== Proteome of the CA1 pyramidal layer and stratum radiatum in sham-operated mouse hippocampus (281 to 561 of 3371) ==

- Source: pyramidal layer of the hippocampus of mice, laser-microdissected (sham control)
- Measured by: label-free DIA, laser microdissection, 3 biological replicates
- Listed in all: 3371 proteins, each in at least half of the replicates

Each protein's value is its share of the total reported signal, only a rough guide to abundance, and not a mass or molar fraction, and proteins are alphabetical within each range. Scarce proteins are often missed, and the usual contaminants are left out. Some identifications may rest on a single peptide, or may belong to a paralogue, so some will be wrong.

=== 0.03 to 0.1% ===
Abat (4-aminobutyrate aminotransferase, mitochondrial); Abi1 (Abl interactor 1); Acat1 (Acetyl-CoA acetyltransferase, mitochondrial); Acot13 (Acyl-coenzyme A thioesterase 13); Acot7 (Cytosolic acyl coenzyme A thioester hydrolase); Actr1b (Beta-centractin); Actr3b (Actin-related protein 3B); Add1 (Alpha-adducin); Add3 (Gamma-adducin); Akr1b1 (Aldo-keto reductase family 1 member B1); Ank2 (Ankyrin-2); Anks1b (Ankyrin repeat and sterile alpha motif domain-containing protein 1B); Anp32a (Acidic leucine-rich nuclear phosphoprotein 32 family member A); Ap1b1 (AP-1 complex subunit beta-1); Armc1 (Armadillo repeat-containing protein 1); Arpc2 (Actin-related protein 2/3 complex subunit 2); Arpc5l (Actin-related protein 2/3 complex subunit 5-like protein); Atox1 (Copper transport protein ATOX1); Atp5f1e (ATP synthase F(1) complex subunit epsilon, mitochondrial); Atp5mk (ATP synthase F(0) complex subunit k, mitochondrial); Atp5pf (ATP synthase peripheral stalk subunit F6, mitochondrial); Atp6ap1 (V-type proton ATPase subunit S1); Atp6v1c1 (V-type proton ATPase subunit C 1); Atp6v1d (V-type proton ATPase subunit D); Atp6v1f (V-type proton ATPase subunit F); Baiap2 (BAR/IMD domain-containing adapter protein 2); Banf1 (Barrier-to-autointegration factor); Bin1 (Myc box-dependent-interacting protein 1); Bsn (Protein bassoon); Btf3l4 (Transcription factor BTF3 homolog 4).
Cacna2d1 (Voltage-dependent calcium channel subunit alpha-2/delta-1); Cand1 (Cullin-associated NEDD8-dissociated protein 1); Cap2 (Adenylyl cyclase-associated protein 2); Ccsap (Centriole, cilia and spindle-associated protein); Cct3 (T-complex protein 1 subunit gamma); Cct5 (T-complex protein 1 subunit epsilon); Cct8 (T-complex protein 1 subunit theta); Cdh2 (Cadherin-2); Celf2 (CUGBP Elav-like family member 2); Cfl2 (Cofilin-2); Cltb (Clathrin light chain B); Cndp2 (Cytosolic non-specific dipeptidase); Cnrip1 (CB1 cannabinoid receptor-interacting protein 1); Cntnap1 (Contactin-associated protein 1); Cpne9/Cpne5/Cpne8 (Copine-9); Ctbp1 (C-terminal-binding protein 1); Ctbp2 (C-terminal-binding protein 2); Cttn (Src substrate cortactin); Cyb5b (Cytochrome b5 type B); Cyfip2 (Cytoplasmic FMR1-interacting protein 2); Dab2ip (Disabled homolog 2-interacting protein); Dbnl (Drebrin-like protein); Ddt (D-dopachrome decarboxylase); Ddx17 (Probable ATP-dependent RNA helicase DDX17); Ddx39b (Spliceosome RNA helicase Ddx39b); Ddx5 (Probable ATP-dependent RNA helicase DDX5); Dhx9 (ATP-dependent RNA helicase A); Diras2 (GTP-binding protein Di-Ras2); Dlg3 (Disks large homolog 3); Dlg4 (Disks large homolog 4).
Dmxl2 (DmX-like protein 2); Dnaja2 (DnaJ homolog subfamily A member 2); Dnajb6 (DnaJ homolog subfamily B member 6); Dock4 (Dedicator of cytokinesis protein 4); Eef1a2 (Elongation factor 1-alpha 2); Eef1b (Elongation factor 1-beta); Eef1g (Elongation factor 1-gamma); Eif4b (Eukaryotic translation initiation factor 4B); Elavl1 (ELAV-like protein 1); Elmod1 (ELMO domain-containing protein 1); Elob (Elongin-B); Erh (Enhancer of rudimentary homolog); Fabp5 (Fatty acid-binding protein 5); Fau (Ubiquitin-like FUBI-ribosomal protein eS30 fusion protein); Fh (Fumarate hydratase, mitochondrial); Fscn1 (Fascin); Fus (RNA-binding protein FUS); Gabra1 (Gamma-aminobutyric acid receptor subunit alpha-1); Gdi1 (Rab GDP dissociation inhibitor alpha); Gfap (Glial fibrillary acidic protein); Git1 (ARF GTPase-activating protein GIT1); Glo1 (Lactoylglutathione lyase); Gna11 (Guanine nucleotide-binding protein subunit alpha-11); Gnai1 (Guanine nucleotide-binding protein G(i) subunit alpha-1); Gnaq (Guanine nucleotide-binding protein G(q) subunit alpha); Gpd1 (Glycerol-3-phosphate dehydrogenase [NAD(+)], cytoplasmic); Grin1 (Glutamate receptor ionotropic, NMDA 1); Gsta4 (Glutathione S-transferase A4); Gstm1 (Glutathione S-transferase Mu 1); Gstm5 (Glutathione S-transferase Mu 5).
H1-4 (Histone H1.4); H2az1/H2az2 (Histone H2A.Z); Hnrnpa1 (Heterogeneous nuclear ribonucleoprotein A1); Hnrnpc (Heterogeneous nuclear ribonucleoproteins C1/C2); Hnrnpdl (Heterogeneous nuclear ribonucleoprotein D-like); Hnrnph1 (Heterogeneous nuclear ribonucleoprotein H); Hnrnpm (Heterogeneous nuclear ribonucleoprotein M); Hnrnpul2 (Heterogeneous nuclear ribonucleoprotein U-like protein 2); Homer1 (Homer protein homolog 1); Hprt1 (Hypoxanthine-guanine phosphoribosyltransferase); Hsp90b1 (Endoplasmin); Hspa1b/Hspa1a (Heat shock 70 kDa protein 1B); Hspa4 (Heat shock 70 kDa protein 4); Hspa9 (Stress-70 protein, mitochondrial); Impa1 (Inositol monophosphatase 1); Ina (Alpha-internexin); Iqsec1 (IQ motif and SEC7 domain-containing protein 1); Iqsec2 (IQ motif and SEC7 domain-containing protein 2); Kbtbd11 (Kelch repeat and BTB domain-containing protein 11); Khsrp (Far upstream element-binding protein 2); Kif2a (Kinesin-like protein KIF2A); Kmt2a (Histone-lysine N-methyltransferase 2A); Kpnb1 (Importin subunit beta-1); Lin7a (Protein lin-7 homolog A); Lmnb1 (Lamin-B1); Lmnb2 (Lamin-B2); Ly6h (Lymphocyte antigen 6H); Macroh2a1 (Core histone macro-H2A.1); Mal2 (Protein MAL2); Map2k1 (Dual specificity mitogen-activated protein kinase kinase 1).
Map4 (Microtubule-associated protein 4); Map6 (Microtubule-associated protein 6); Mapre3 (Microtubule-associated protein RP/EB family member 3); Mapt (Microtubule-associated protein tau); Matr3 (Matrin-3); Mtch2 (Mitochondrial carrier homolog 2); Myef2 (Myelin expression factor 2); Myh10 (Myosin-10); Myl12b (Myosin regulatory light chain 12B); Myl6 (Myosin light polypeptide 6); Napa (Alpha-soluble NSF attachment protein); Napg (Gamma-soluble NSF attachment protein); Nbea (Neurobeachin); Ncl (Nucleolin); Ndrg2 (Protein NDRG2); Ndufa10 (NADH dehydrogenase [ubiquinone] 1 alpha subcomplex subunit 10, mitochondrial); Ndufa13 (NADH dehydrogenase [ubiquinone] 1 alpha subcomplex subunit 13); Ndufa4 (Cytochrome c oxidase subunit NDUFA4); Ndufa9 (NADH dehydrogenase [ubiquinone] 1 alpha subcomplex subunit 9, mitochondrial); Ndufb11 (NADH dehydrogenase [ubiquinone] 1 beta subcomplex subunit 11, mitochondrial); Ndufb3 (NADH dehydrogenase [ubiquinone] 1 beta subcomplex subunit 3); Ndufc2 (NADH dehydrogenase [ubiquinone] 1 subunit C2); Ndufs2 (NADH dehydrogenase [ubiquinone] iron-sulfur protein 2, mitochondrial); Ndufs3 (NADH dehydrogenase [ubiquinone] iron-sulfur protein 3, mitochondrial); Necap1 (Adaptin ear-binding coat-associated protein 1); Nedd8 (Ubiquitin-like protein NEDD8); Nefl (Neurofilament light polypeptide); Nptx1 (Neuronal pentraxin-1); Nras (GTPase NRas); Nsfl1c (NSFL1 cofactor p47).
Nudt10/Nudt11 (Diphosphoinositol polyphosphate phosphohydrolase 3-alpha); Ola1 (Obg-like ATPase 1); Olfm1 (Noelin); Otub1 (Ubiquitin thioesterase OTUB1); Pabpc1 (Polyadenylate-binding protein 1); Palm (Paralemmin-1); Pcbp2 (Poly(rC)-binding protein 2); Pdhx (Pyruvate dehydrogenase protein X component, mitochondrial); Pfkm (ATP-dependent 6-phosphofructokinase, muscle type); Pfn1 (Profilin-1); Pgm1 (Phosphoglucomutase-1); Pgm2l1 (Glucose 1,6-bisphosphate synthase); Pgp (Glycerol-3-phosphate phosphatase); Pgrmc1 (Membrane-associated progesterone receptor component 1); Phb1 (Prohibitin 1); Phb2 (Prohibitin-2); Phf20l1 (PHD finger protein 20-like protein 1); Phf24 (PHD finger protein 24); Phgdh (D-3-phosphoglycerate dehydrogenase); Phyhip (Phytanoyl-CoA hydroxylase-interacting protein); Pi4ka (Phosphatidylinositol 4-kinase alpha); Plcb1 (1-phosphatidylinositol 4,5-bisphosphate phosphodiesterase beta-1); Pld3 (5'-3' exonuclease PLD3); Plp1 (Myelin proteolipid protein); Pmpcb (Mitochondrial-processing peptidase subunit beta); Ppa1 (Inorganic pyrophosphatase); Praf2 (PRA1 family protein 2); Prdx3 (Thioredoxin-dependent peroxide reductase, mitochondrial); Prkacb (cAMP-dependent protein kinase catalytic subunit beta); Prkar1b (cAMP-dependent protein kinase type I-beta regulatory subunit).
Prkcsh (Glucosidase 2 subunit beta); Prrt1 (Proline-rich transmembrane protein 1); Psap (Prosaposin); Psma1 (Proteasome subunit alpha type-1); Psma3 (Proteasome subunit alpha type-3); Psma5 (Proteasome subunit alpha type-5); Psmb2 (Proteasome subunit beta type-2); Psmb6 (Proteasome subunit beta type-6); Psmb7 (Proteasome subunit beta type-7); Ptk2b (Protein-tyrosine kinase 2-beta); Ptms (Parathymosin); Pura (Transcriptional activator protein Pur-alpha); Pygb (Glycogen phosphorylase, brain form); Rab14 (Ras-related protein Rab-14); Rab1a (Ras-related protein Rab-1A); Rab2a (Ras-related protein Rab-2A); Rab3c (Ras-related protein Rab-3C); Rab5a (Ras-related protein Rab-5A); Rack1 (Small ribosomal subunit protein RACK1); Rap2a (Ras-related protein Rap-2a); Rap2b (Ras-related protein Rap-2b); Rasal1 (RasGAP-activating-like protein 1); Rida (2-iminobutanoate/2-iminopropanoate deaminase); Rogdi (Protein rogdi homolog); Rph3a (Rabphilin-3A); Rpl10 (Large ribosomal subunit protein uL16); Rpl10a (Large ribosomal subunit protein uL1); Rpl11 (Large ribosomal subunit protein uL5); Rpl22 (Large ribosomal subunit protein eL22); Rpl23 (Large ribosomal subunit protein uL14).
Rpl23a (Large ribosomal subunit protein uL23); Rpl24 (Large ribosomal subunit protein eL24); Rpl26 (Large ribosomal subunit protein uL24); Rpl29 (Large ribosomal subunit protein eL29); Rpl30 (Large ribosomal subunit protein eL30); Rpl31 (Large ribosomal subunit protein eL31); Rpl34 (Large ribosomal subunit protein eL34); Rpl35a (Large ribosomal subunit protein eL33); Rpl4 (Large ribosomal subunit protein uL4); Rpl5 (Large ribosomal subunit protein uL18); Rpl7a (Large ribosomal subunit protein eL8); Rpl9 (Large ribosomal subunit protein uL6); Rplp0 (Large ribosomal subunit protein uL10); Rps11 (Small ribosomal subunit protein uS17); Rps15a (Small ribosomal subunit protein uS8); Rps16 (Small ribosomal subunit protein uS9); Rps17 (Small ribosomal subunit protein eS17); Rps19 (Small ribosomal subunit protein eS19); Rps2 (Small ribosomal subunit protein uS5); Rps20 (Small ribosomal subunit protein uS10); Rps21 (Small ribosomal subunit protein eS21); Rps25 (Small ribosomal subunit protein eS25); Rps27 (Small ribosomal subunit protein eS27); Rps28 (Small ribosomal subunit protein eS28); Rps3a (Small ribosomal subunit protein eS1); Rps5 (Small ribosomal subunit protein uS7); Rps6 (Small ribosomal subunit protein eS6); Rpsa (Small ribosomal subunit protein uS2); Rtn4 (Reticulon-4); Samm50 (Sorting and assembly machinery component 50 homolog).
Sdha (Succinate dehydrogenase [ubiquinone] flavoprotein subunit, mitochondrial); Sdhb (Succinate dehydrogenase [ubiquinone] iron-sulfur subunit, mitochondrial); Septin3 (Neuronal-specific septin-3); Septin7 (Septin-7); Septin8 (Septin-8); Sfxn3 (Sideroflexin-3); Sh3bgrl (Adapter Sh3bgrl); Sh3bgrl3 (SH3 domain-binding glutamic acid-rich-like protein 3); Sh3glb2 (Endophilin-B2); Shisa6 (Protein shisa-6); Shisa7 (Protein shisa-7); Sirpa (Tyrosine-protein phosphatase non-receptor type substrate 1); Skp1 (S-phase kinase-associated protein 1); Slc12a5 (Solute carrier family 12 member 5); Slc25a3 (Solute carrier family 25 member 3); Slc8a2 (Sodium/calcium exchanger 2); Snd1 (Staphylococcal nuclease domain-containing protein 1); Snrpb/Snrpn (Small nuclear ribonucleoprotein-associated protein B); Sod2 (Superoxide dismutase [Mn], mitochondrial); Son (Protein SON); Srcin1 (SRC kinase signaling inhibitor 1); Srsf1 (Serine/arginine-rich splicing factor 1); Srsf4 (Serine/arginine-rich splicing factor 4); Srsf7 (Serine/arginine-rich splicing factor 7); Stx1a (Syntaxin-1A); Sub1 (Activated RNA polymerase II transcriptional coactivator p15); Suclg1 (Succinate--CoA ligase [ADP/GDP-forming] subunit alpha, mitochondrial); Sv2b (Synaptic vesicle glycoprotein 2B); Syncrip (Heterogeneous nuclear ribonucleoprotein Q); Syngr3 (Synaptogyrin-3).
Tcp1 (T-complex protein 1 subunit alpha); Tppp (Tubulin polymerization-promoting protein); Tubb2b (Tubulin beta-2B chain); Tufm (Elongation factor Tu, mitochondrial); Txn (Thioredoxin); Uqcrh (Cytochrome b-c1 complex subunit 6, mitochondrial); Uqcrq (Cytochrome b-c1 complex subunit 8); Usp5 (Ubiquitin carboxyl-terminal hydrolase 5).

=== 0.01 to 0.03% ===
Fasn (Fatty acid synthase); Napb (Beta-soluble NSF attachment protein); Rps8 (Small ribosomal subunit protein eS8).